**Mus musculus Abca5 – Cholesterol transporter ABCA5 [Q8K448]**

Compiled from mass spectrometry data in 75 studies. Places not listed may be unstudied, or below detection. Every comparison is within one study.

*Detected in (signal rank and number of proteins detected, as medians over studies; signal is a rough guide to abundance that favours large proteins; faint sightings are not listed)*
• round spermatids — no. 1500 of 6100 (2 studies, 1200 to 1800)
• MIN6 cells — no. 2100 of 8300 (1 study)
• testis — no. 1800 of 5500 (6 studies, 380 to 7400)
• thalamus — no. 2700 of 8800 (1 study)
• nucleus pulposus — no. 2200 of 4300 (1 study)
• Hepa 1-6 cells — no. 2700 of 6100 (2 studies, 2300 to 3100)
• retina — no. 3000 of 7300 (3 studies, 2500 to 3700)
• mini-oocytes — no. 2800 of 6000 (1 study)
• brain — no. 3000 of 6900 (16 studies, middle half 2600 to 4100)
• forearm bone — no. 3000 of 6400 (1 study)
• neural retina — no. 3000 of 6200 (2 studies, 2900 to 3100)
• cerebral cortex — no. 3500 of 7100 (4 studies, 2300 to 4600)
• striatum — no. 3800 of 7800 (3 studies, 3500 to 4100)
• prefrontal cortex — no. 3500 of 6300 (2 studies, 2800 to 4100)
• hippocampus — no. 3700 of 7000 (6 studies, 2700 to 5000)
• thoracic aorta — no. 4000 of 7900 (1 study)
• cortical GFP-negative cells — no. 3100 of 4700 (1 study)
• spermatocytes — no. 3900 of 7000 (1 study)
• dorsal root ganglion — no. 4200 of 7900 (3 studies, 3600 to 5200)
• lung — no. 4000 of 7000 (7 studies, 1700 to 4900)
• pancreatic islets — no. 4500 of 8500 (2 studies, 3800 to 5200)
• cerebellum — no. 4000 of 6600 (3 studies, 3100 to 4300)
• primary neurons — no. 4800 of 9200 (1 study)
• cortical neurons — no. 4700 of 8600 (1 study)
• glomeruli — no. 5100 of 9700 (1 study)
• spleen — no. 4800 of 8300 (1 study)
• hepatoma cells — no. 5000 of 8600 (1 study)
• kidney — no. 4900 of 8200 (2 studies, 4000 to 5800)
• sciatic nerve — no. 4600 of 7100 (2 studies, 4500 to 4600)
• hypothalamus — no. 4800 of 7100 (2 studies, 4600 to 5000)
• forebrain — no. 5100 of 7600 (1 study)

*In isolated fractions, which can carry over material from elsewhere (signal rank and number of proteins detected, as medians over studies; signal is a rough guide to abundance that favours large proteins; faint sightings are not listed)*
• brain, membranes — no. 570 of 3900 (1 study)
• cerebral cortex, synaptoneurosomes — no. 2200 of 8600 (1 study)

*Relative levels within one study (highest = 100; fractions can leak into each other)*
• brain 100, kidney 31, liver 16
• brain 100, kidney 39, liver 36
• dorsal spinal cord 100, dorsal root ganglion 58, sciatic nerve 42
• tectum 100, cerebellum 79, frontal cortex 70, olfactory bulb 64, down to septum 38

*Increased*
• zygotene vs leptotene spermatocytes, in sorted male germ cells from mouse testis: 9.8x (n=3)
• Mov10l1 conditional knockout vs littermate control, in testes of adult mice: 1.5x (n=5)

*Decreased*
• anti-THSD7A IgG vs control IgG, in wild-type mice, in isolated glomeruli of mice: 1.6x (n=7)
• bleomycin-induced fibrosis at day 28 vs healthy day 0, in lung tissue of mice: 2.2x (n=4)
• postnatal day 15 vs day 10, in oocytes isolated from mouse ovaries: 5.1x (n=6)

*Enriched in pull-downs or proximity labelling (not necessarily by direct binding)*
• Anxa1-Cre APEX2 pull-down vs Cre-negative control, Lrrk2 G2019S vehicle, in streptavidin pull-downs of APEX2-biotinylated proteins from the substantia nigra pars compacta of adult mice with Anxa1-Cre-targeted dopamine neurons: quantified only in G2019S vehicle (n=3)

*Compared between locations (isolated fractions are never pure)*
• dorsal spinal cord vs dorsal root ganglia, in Mus musculus: 1.7x higher (n=6)
• kidney vs brain, in Mus musculus: 3.3x lower (n=2)
• kidney vs brain, in Mus musculus: 2.6x lower (n=2)
• liver vs brain, in Mus musculus: 6.4x lower (n=2)
• liver vs brain, in Mus musculus: 2.8x lower (n=2)